**Caenorhabditis elegans Bifunctional glyoxylate cycle protein (icl-1)**

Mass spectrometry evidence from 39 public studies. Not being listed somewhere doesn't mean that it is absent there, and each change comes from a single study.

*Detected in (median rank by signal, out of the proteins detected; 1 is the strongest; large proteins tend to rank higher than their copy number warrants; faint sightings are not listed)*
• dauer larva  #11 of 3100 (1 study)
• whole worm  #23 of 1400 (1 study)
• larva  #81 of 3300 (1 study)
• young adult  #130 of 3000 (4 studies, 29 to 400)
• whole animal  #190 of 4300 (5 studies, 39 to 220)
• whole organism  #200 of 3800 (7 studies, 120 to 350)
• L4 larva  #220 of 3800 (2 studies, 150 to 300)
• whole body  #250 of 4700 (11 studies, middle half 140 to 430)
• gravid adult  #310 of 3400 (1 study)
• whole body (Caenorhabditis elegans with Salmonella enterica)  #120 of 320 (1 study)
• embryo  #410 of 1900 (1 study)
• intestine  #490 of 2100 (1 study)
• adult worm  #550 of 2100 (1 study)
• gonad  #960 of 2500 (1 study)

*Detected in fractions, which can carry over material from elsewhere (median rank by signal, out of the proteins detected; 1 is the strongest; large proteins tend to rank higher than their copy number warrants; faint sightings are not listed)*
• whole-animal lysate, insoluble fraction  #10 of 2700 (1 study)
• whole animal, insoluble fraction  #27 of 3900 (1 study)
• whole-animal lysate, soluble fraction  #53 of 4000 (1 study)
• whole animal, polysomes  #120 of 2900 (1 study)
• larva, soluble fraction  #160 of 790 (1 study)
• L4 larva, mitochondria  #720 of 5900 (1 study)

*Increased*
• adult day 10 vs adult day 1, in single whole adult Caenorhabditis elegans worms: 3.8-fold (n=10)
• adult day 5 vs adult day 1, in single whole adult Caenorhabditis elegans worms: 2.6-fold (n=11)
• mobility class C vs mobility class A, in single whole aged Caenorhabditis elegans worms: 1.5-fold (n=10)
• mobility class C vs mobility class B, in single whole aged Caenorhabditis elegans worms: 1.7-fold (n=10)
• ncl-1 RNAi vs control RNAi at adult day 2, in whole adult Caenorhabditis elegans worms fed E. coli HT115: 2.1-fold (n=5)
• adult day 12 vs adult day 2, both control RNAi, in whole adult Caenorhabditis elegans worms fed E. coli HT115: 3.5-fold (n=5)
• rpn-6 RNAi vs empty vector RNAi, in whole day 5 adult Caenorhabditis elegans worms: 2-fold (n=3)
• metformin (100 mM) vs untreated, in wild-type worms, in whole wild-type Caenorhabditis elegans worms grown on E. coli: 2.3-fold (n=3)
• cisplatin (300 ug/ml, 6 h) vs untreated, in sek-1 mutants, in 1-day-old adult Caenorhabditis elegans sek-1 mutant worms: 1.5-fold (n=4)

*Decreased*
• 5-Ph-IAA-AM (SNA-3 degron depletion) vs DMSO, in embryo extracts of C. elegans expressing GFP-tagged SNA-2 and auxin-degron-tagged SNA-3: 1.8-fold (n=2)
• L3 larvae (exiting dauer) vs dauer larvae, in whole daf-2(e1370) mutant Caenorhabditis elegans larvae: 3.3-fold (n=3)
• day 6 vs day 0, wild type, in insoluble protein aggregates from Caenorhabditis elegans: 2-fold (n=3)
• added Sip1 vs no added chaperone, in soluble fraction of lysate from non-synchronized hsp-17 deletion Caenorhabditis elegans heated at 37 °C: 2.1-fold (n=4)
• day 15 vs day 1 of adulthood, wild type, in whole adult C. elegans worms: 1.6-fold (n=4)
• vhl-1(ok161) mutant vs wild type, in young adult Caenorhabditis elegans worms: 2.7-fold (n=3)
• D76N β2-microglobulin expression vs control strain, in whole day-5 adult Caenorhabditis elegans (smg-1 background strain PD8120) grown at 25°C: 1.5-fold (n=3)

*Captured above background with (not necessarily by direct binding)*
• mCherry::DRSH-1 pull-down vs wild-type control pull-down, in anti-RFP pull-downs from gravid adult Caenorhabditis elegans: 2.2-fold (n=4)
• TurboID::PRG-1 pull-down vs TurboID::PIE-1 3'UTR control, in TurboID proximity-labelling pull-downs from adult Caenorhabditis elegans: 2.2-fold (n=3)

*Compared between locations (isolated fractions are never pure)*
• gonad vs intestine, tissue pooled from five worms, in Caenorhabditis elegans: 10-fold lower (n=4)
• gonad vs intestine, in Caenorhabditis elegans: 7.6-fold lower (n=3)

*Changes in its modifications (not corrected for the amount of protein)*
• S930 phosphorylation (Q10663): daf-15 knockdown vs control, in L1 larvae of Caenorhabditis elegans: 3.2-fold higher (n=10)